## Protein abundance in stationary-phase Enterococcus faecalis cultures (DMSO vehicle control) (rows 1–277 of 1667)

Enterococcus faecalis, a Gram-positive gut bacterium and opportunistic pathogen, was grown to stationary phase with only the DMSO vehicle, then lysed whole and its proteins digested for label-free quantification. These cultures serve as the untreated reference for experiments with elegaphenone, a natural-product antibiotic built on a benzophenone core.

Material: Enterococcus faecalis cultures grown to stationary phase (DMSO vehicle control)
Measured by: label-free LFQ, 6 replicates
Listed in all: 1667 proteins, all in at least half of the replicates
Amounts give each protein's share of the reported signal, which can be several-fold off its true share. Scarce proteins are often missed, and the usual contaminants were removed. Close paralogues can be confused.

tuf (Elongation factor Tu): 3%; eno (Enolase): 2.8%; gap-2 (Glyceraldehyde-3-phosphate dehydrogenase): 1.9%; fusA (Elongation factor G): 1.9%; dnaK (Chaperone protein DnaK): 1.8%; hup (DNA-binding protein HU): 1.4%; groEL (Chaperonin GroEL): 1.4%; pyk (Pyruvate kinase): 1.4%; EF_2556 (Fumarate reductase flavoprotein subunit, putative): 1.3%; tsf (Elongation factor Ts): 1.2%; pgk (Phosphoglycerate kinase): 1.2%; nox (NADH oxidase): 1.2%.
fba (Fructose-bisphosphate aldolase class-II): 1.2%; rplE (Large ribosomal subunit protein uL5): 1.1%; rplB (Large ribosomal subunit protein uL2): 1.1%; rplL (Large ribosomal subunit protein bL12): 1.1%; rplF (Large ribosomal subunit protein uL6): 1.1%; rplA (Large ribosomal subunit protein uL1): 1%; pflB (Formate acetyltransferase): 0.96%; npr (NADH peroxidase): 0.91%; glmS (Glutamine--fructose-6-phosphate aminotransferase [isomerizing]): 0.91%; ptsI (Phosphoenolpyruvate-protein phosphotransferase): 0.84%; rpsG (Small ribosomal subunit protein uS7): 0.82%; tig (Trigger factor): 0.81%.
rpsE (Small ribosomal subunit protein uS5): 0.78%; rpoC (DNA-directed RNA polymerase subunit beta'): 0.73%; arcB (Ornithine carbamoyltransferase, catabolic): 0.72%; aceF (Dihydrolipoamide acetyltransferase component of pyruvate dehydrogenase complex): 0.72%; EF_0020 (PTS system, mannose-specific IIAB components): 0.71%; rplJ (Large ribosomal subunit protein uL10): 0.7%; rplW (Large ribosomal subunit protein uL23): 0.69%; pdhB (Pyruvate dehydrogenase complex, E1 component, beta subunit): 0.66%; rplD (Large ribosomal subunit protein uL4): 0.65%; pgi (Glucose-6-phosphate isomerase): 0.65%; rpsC (Small ribosomal subunit protein uS3): 0.64%; rpoB (DNA-directed RNA polymerase subunit beta): 0.63%.
pdhA (Pyruvate dehydrogenase complex E1 component, alpha subunit): 0.62%; rplN (Large ribosomal subunit protein uL14): 0.57%; rplO (Large ribosomal subunit protein uL15): 0.56%; gpmA (2,3-bisphosphoglycerate-dependent phosphoglycerate mutase): 0.55%; rpsD (Small ribosomal subunit protein uS4): 0.55%; ahpC (Alkyl hydroperoxide reductase, C subunit): 0.53%; rpsB (Small ribosomal subunit protein uS2): 0.52%; ackA (Acetate kinase): 0.52%; rplK (Large ribosomal subunit protein uL11): 0.5%; rplU (Large ribosomal subunit protein bL21): 0.5%; EF_3256 (Pheromone cAD1 lipoprotein): 0.5%; aacA-aphD (Bifunctional AAC/APH): 0.49%.
tpiA (Triosephosphate isomerase): 0.48%; rpsJ (Small ribosomal subunit protein uS10): 0.48%; pta (Phosphotransacetylase): 0.46%; rpsH (Small ribosomal subunit protein uS8): 0.43%; rplT (Large ribosomal subunit protein bL20): 0.43%; gnd (6-phosphogluconate dehydrogenase, decarboxylating): 0.43%; EF_3257 (Oxidoreductase, pyridine nucleotide-disulfide family): 0.41%; EF_0177 (Basic membrane protein family): 0.41%; EF_0907 (Peptide ABC transporter, peptide-binding protein): 0.41%; rpsI (Small ribosomal subunit protein uS9): 0.4%; rplS (Large ribosomal subunit protein bL19): 0.4%; rplR (Large ribosomal subunit protein uL18): 0.4%.
lpdA (Dihydrolipoyl dehydrogenase): 0.39%; adhE (Aldehyde-alcohol dehydrogenase): 0.39%; rplC (Large ribosomal subunit protein uL3): 0.39%; fabF-1 (3-oxoacyl-[acyl-carrier-protein] synthase 2): 0.38%; ftsZ (Cell division protein FtsZ): 0.38%; ldh1 (L-lactate dehydrogenase 1): 0.37%; rplX (Large ribosomal subunit protein uL24): 0.36%; rpmA (Large ribosomal subunit protein bL27): 0.36%; pfkA (ATP-dependent 6-phosphofructokinase): 0.35%; tdc (L-tyrosine decarboxylase): 0.35%; fabI (Enoyl-[acyl-carrier-protein] reductase [NADH] FabI): 0.35%; EF_2925 (Cold-shock domain family protein): 0.35%.
rplP (Large ribosomal subunit protein uL16): 0.35%; EF_3233 (Dps family protein): 0.34%; guaA (GMP synthase [glutamine-hydrolyzing]): 0.33%; argS (Arginine--tRNA ligase): 0.32%; arcA (Arginine deiminase): 0.31%; guaB (Inosine-5-monophosphate dehydrogenase): 0.31%; metC (Cystathionine beta-lyase): 0.3%; adk (Adenylate kinase): 0.3%; fabZ1 (3-hydroxyacyl-[acyl-carrier-protein] dehydratase FabZ): 0.29%; alaS (Alanine--tRNA ligase): 0.29%; rpmC (Large ribosomal subunit protein uL29): 0.29%; EF_1548 (Ribosomal protein S1): 0.28%.
EF_0761 (Amino acid ABC transporter, amino acid-binding/permease protein): 0.27%; EF_0717 (PTS system, fructose-specific family, IIABC components): 0.27%; rpsF (Small ribosomal subunit protein bS6): 0.26%; rpsT (Small ribosomal subunit protein bS20): 0.26%; EF_2738 (Thioredoxin reductase/glutathione-related protein): 0.26%; pnp (Polyribonucleotide nucleotidyltransferase): 0.25%; rpsP (Small ribosomal subunit protein bS16): 0.25%; ftsH (ATP-dependent zinc metalloprotease FtsH): 0.25%; infB (Translation initiation factor IF-2): 0.25%; EF_3041 (Pheromone binding protein): 0.25%; luxS (S-ribosylhomocysteine lyase): 0.24%; sodA (Superoxide dismutase [Fe]): 0.24%.
EF_0080 (Gls24 protein): 0.24%; ccpA (Catabolite control protein A): 0.23%; EF_1744 (General stress protein, putative): 0.23%; rpmD (Large ribosomal subunit protein uL30): 0.23%; rplV (Large ribosomal subunit protein uL22): 0.23%; atpA (ATP synthase subunit alpha): 0.23%; rpsQ (Small ribosomal subunit protein uS17): 0.22%; EF_0681 (UPF0342 protein EF_0681): 0.22%; upp (Uracil phosphoribosyltransferase): 0.22%; atpD (ATP synthase subunit beta): 0.21%; frr (Ribosome-recycling factor): 0.21%; sigA (RNA polymerase sigma factor SigA): 0.21%.
EF_2460 (GTP-binding protein TypA): 0.21%; gatA (Glutamyl-tRNA(Gln) amidotransferase subunit A): 0.21%; EF_2903 (ABC transporter, substrate-binding protein): 0.21%; infC (Translation initiation factor IF-3): 0.2%; pyrG (CTP synthase): 0.2%; nrdE (Ribonucleoside-diphosphate reductase): 0.2%; groES (Co-chaperonin GroES): 0.2%; EF_0671 (Xaa-his dipeptidase): 0.2%; EF_0517 (2-dehydropantoate 2-reductase): 0.2%; prs2 (Ribose-phosphate pyrophosphokinase 2): 0.2%; greA (Transcription elongation factor GreA): 0.19%; proS (Proline--tRNA ligase): 0.19%.
rplQ (Large ribosomal subunit protein bL17): 0.19%; EF_3114 (DAK2 domain protein): 0.19%; EF_2591 (Glyoxalase family protein): 0.19%; rpoA (DNA-directed RNA polymerase subunit alpha): 0.19%; tyrS1 (Tyrosine--tRNA ligase 1): 0.19%; rpsR (Small ribosomal subunit protein bS18): 0.18%; rpsS (Small ribosomal subunit protein uS19): 0.18%; divIVA (Cell division protein DivIVA): 0.18%; cshA (DEAD-box ATP-dependent RNA helicase CshA): 0.18%; secA (Protein translocase subunit SecA): 0.18%; gatB (Aspartyl/glutamyl-tRNA(Asn/Gln) amidotransferase subunit B): 0.18%; EF_0865 (Glycine betaine/carnitine/choline transporter, ATP-binding protein): 0.18%.
ileS (Isoleucine--tRNA ligase): 0.17%; rpsM (Small ribosomal subunit protein uS13): 0.17%; dnaN (Beta sliding clamp): 0.17%; valS (Valine--tRNA ligase): 0.17%; EF_2425 (Phosphoglucomutase/phosphomannomutase family protein): 0.17%; thrS (Threonine--tRNA ligase): 0.17%; EF_2055 (Oxidoreductase, pyridine nucleotide-disulfide family): 0.17%; purA (Adenylosuccinate synthetase): 0.16%; prsA (Foldase protein PrsA): 0.16%; arcC1 (Carbamate kinase 1): 0.16%; trx (Thioredoxin): 0.16%; metK (S-adenosylmethionine synthase): 0.16%.
rpsO (Small ribosomal subunit protein uS15): 0.15%; glnA (Glutamine synthetase): 0.15%; tyrS2 (Tyrosine--tRNA ligase 2): 0.15%; efp (Elongation factor P): 0.15%; gltX (Glutamate--tRNA ligase): 0.15%; EF_2898 (Peptidyl-prolyl cis-trans isomerase): 0.15%; EF_1560 (Uncharacterized protein): 0.15%; recA (Protein RecA): 0.15%; EF_0760 (Amino acid ABC transporter, ATP-binding protein): 0.14%; serS2 (Serine--tRNA ligase 2): 0.14%; EF_0022 (PTS system, mannose-specific IID component): 0.14%; ftsA (Cell division protein FtsA): 0.14%.
asnS (Asparagine--tRNA ligase): 0.14%; pepF (Oligoendopeptidase F,plasmid): 0.14%; EF_0194 (NADH-dependent butanol dehydrogenase, putative): 0.14%; lysS (Lysine--tRNA ligase): 0.14%; nusA (Transcription termination/antitermination protein NusA): 0.14%; rpsK (Small ribosomal subunit protein uS11): 0.14%; EF_2480 (DUF3862 domain-containing protein): 0.14%; murB (UDP-N-acetylenolpyruvoylglucosamine reductase): 0.14%; EF_0176 (Basic membrane protein family): 0.14%; glyA (Serine hydroxymethyltransferase): 0.14%; pcp (Pyrrolidone-carboxylate peptidase): 0.14%; glyS (Glycine--tRNA ligase beta subunit): 0.14%.
clpP (ATP-dependent Clp protease proteolytic subunit): 0.13%; gpsB (Cell cycle protein GpsB): 0.13%; ezrA (Septation ring formation regulator EzrA): 0.13%; leuS (Leucine--tRNA ligase): 0.13%; EF_1367 (Cold-shock domain family protein): 0.13%; rplY (Large ribosomal subunit protein bL25): 0.12%; pheT (Phenylalanine--tRNA ligase beta subunit): 0.12%; galU (UTP--glucose-1-phosphate uridylyltransferase): 0.12%; EF_0911 (Peptide ABC transporter, ATP-binding protein): 0.12%; fruK-2 (Tagatose-6-phosphate kinase): 0.12%; azoR (FMN-dependent NADH:quinone oxidoreductase): 0.12%; rplI (Large ribosomal subunit protein bL9): 0.12%.
ychF (Ribosome-binding ATPase YchF): 0.12%; EF_A0081 (Uncharacterized protein): 0.12%; rpsL (Small ribosomal subunit protein uS12): 0.12%; lplA-2 (Lipoate--protein ligase): 0.12%; pepA (Glutamyl-aminopeptidase): 0.12%; EF_1938 (Cation-transporting ATPase, E1-E2 family): 0.12%; clpX (ATP-dependent Clp protease ATP-binding subunit ClpX): 0.11%; ptsH (Phosphocarrier protein HPr): 0.11%; EF_2491 (Glycosyl transferase, group 2 family protein): 0.11%; aspS (Aspartate--tRNA ligase): 0.11%; xpt (Xanthine phosphoribosyltransferase): 0.11%; metG (Methionine--tRNA ligase): 0.1%.
EF_0017 (ABC transporter, ATP-binding protein): 0.1%; ppaC (Probable manganese-dependent inorganic pyrophosphatase): 0.1%; panB (3-methyl-2-oxobutanoate hydroxymethyltransferase): 0.1%; glcK (Glucokinase): 0.1%; liaX (Putative adhesin domain-containing protein LiaX): 0.1%; murC (UDP-N-acetylmuramate--L-alanine ligase): 0.1%; fabD (Malonyl CoA-acyl carrier protein transacylase): 0.1%; rpmE2 (Large ribosomal subunit protein bL31B): 0.1%; ffh (Signal recognition particle protein): 0.1%; fabG (3-oxoacyl-(Acyl-carrier-protein) reductase): 0.099%; murA2 (UDP-N-acetylglucosamine 1-carboxyvinyltransferase 2): 0.099%; glmU (Bifunctional protein GlmU): 0.098%.
deoB (Phosphopentomutase): 0.097%; EF_0577 (Adhesion lipoprotein): 0.096%; deoC (Deoxyribose-phosphate aldolase): 0.096%; EF_1180 (UPF0337 protein EF_1180): 0.095%; gyrA (DNA gyrase subunit A): 0.095%; EF_3106 (Peptide ABC transporter, peptide-binding protein): 0.093%; EF_0262 (S1 RNA-binding domain protein): 0.092%; EF_2390 (Fe-S cluster assembly protein SufB): 0.092%; pyrH (Uridylate kinase): 0.092%; EF_2191 (dTDP-4-dehydrorhamnose reductase): 0.09%; acpP (Acyl carrier protein): 0.089%; fabF-2 (3-oxoacyl-[acyl-carrier-protein] synthase 2): 0.089%.
EF_2174 (DUF5776 domain-containing protein): 0.088%; EF_1093 (Cell wall surface anchor family protein): 0.088%; yfiA (Ribosome hibernation promoting factor): 0.087%; accC (Biotin carboxylase): 0.086%; trhO (tRNA uridine(34) hydroxylase): 0.085%; EF_1050 (DNA-binding response regulator): 0.083%; EF_0912 (Peptide ABC transporter, ATP-binding protein): 0.083%; EF_3255 (FAD:protein FMN transferase): 0.082%; menB (1,4-dihydroxy-2-naphthoyl-CoA synthase): 0.08%; EF_2076 (Endocarditis specific antigen): 0.08%; EF_0661 (Oligoendopeptidase F, putative): 0.078%; EF_0453 (OsmC/Ohr family protein): 0.078%.
EF_2144 (Lipoprotein, putative): 0.077%; pepT (Peptidase T): 0.076%; EF_2181 (Glycosyl transferase, group 2 family protein): 0.075%; thrC (Threonine synthase): 0.075%; accB (Biotin carboxyl carrier protein of acetyl-CoA carboxylase): 0.075%; repB-1 (Replication-associated protein RepB): 0.075%; clpE (ATP-dependent Clp protease, ATP-binding subunit ClpE): 0.074%; EF_1312 (S1 RNA binding domain protein): 0.074%; EF_0079 (Gls24 protein): 0.073%; hisS (Histidine--tRNA ligase): 0.071%; EF_2698 (Tellurite resistance protein, putative): 0.071%; EF_2221 (ABC transporter, substrate-binding protein): 0.07%.
rfbB (dTDP-glucose 4,6-dehydratase): 0.07%; EF_2415 (GatB/YqeY domain-containing protein): 0.07%; grpE (Protein GrpE): 0.069%; pfs (5-methylthioadenosine/S-adenosylhomocysteine nucleosidase): 0.069%; gdhA (Glutamate dehydrogenase): 0.069%; EF_0744 (Sodium/dicarboxylate symporter family protein): 0.069%; gloA (Lactoylglutathione lyase): 0.068%; zwf (Glucose-6-phosphate 1-dehydrogenase): 0.068%; EF_2209 (Uncharacterized protein): 0.068%; pepC (Aminopeptidase C): 0.068%; parC (DNA topoisomerase 4 subunit A): 0.067%; EF_2866 (Probable transcriptional regulatory protein EF_2866): 0.066%.
glf (UDP-galactopyranose mutase): 0.066%; pycA (Pyruvate carboxylase): 0.066%; cfa (Cyclopropane-fatty-acyl-phospholipid synthase): 0.066%; EF_2847 (Uncharacterized protein): 0.065%; dnaJ (Chaperone protein DnaJ): 0.065%; fmt (Methionyl-tRNA formyltransferase): 0.064%; clpC (ATP-dependent Clp protease, ATP-binding subunit ClpC): 0.064%; EF_1754 (Phosphate-specific transport system accessory protein PhoU): 0.064%; nrdF (Ribonucleoside-diphosphate reductase subunit beta): 0.063%; EF_1142 (Hydrolase, haloacid dehalogenase-like family): 0.063%; glyQ (Glycine--tRNA ligase alpha subunit): 0.062%; gor (Glutathione reductase): 0.061%.
hslU (ATP-dependent protease ATPase subunit HslU): 0.061%; cysK (Cysteine synthase): 0.061%; glxR (2-hydroxy-3-oxopropionate reductase): 0.06%; EF_3178 (Peptidase, M20/M25/M40 family): 0.06%; EF_0770 (Thioredoxin-like fold domain-containing protein): 0.06%; EF_1936 (Uncharacterized protein): 0.059%; EF_1562 (Phospho-2-dehydro-3-deoxyheptonate aldolase, putative): 0.059%; pyn (Pyrimidine-nucleoside phosphorylase): 0.059%; EF_0976 (Asp23/Gls24 family envelope stress response protein): 0.059%; rnj (Ribonuclease J): 0.059%; nusG (Transcription termination/antitermination protein NusG): 0.059%; EF_2394 (ABC transporter, ATP-binding protein): 0.059%.
infA (Translation initiation factor IF-1): 0.059%.

Glycolytic enzymes such as enolase, glyceraldehyde-3-phosphate dehydrogenase, phosphoglycerate kinase, aldolase and pyruvate kinase rank near the top, alongside elongation factors Tu and G and many ribosomal proteins. This fits the fermentative metabolism of a lactic acid bacterium. NADH oxidase and NADH peroxidase are also prominent; this organism generally lacks catalase and relies on enzymes like these to deal with oxygen and peroxide.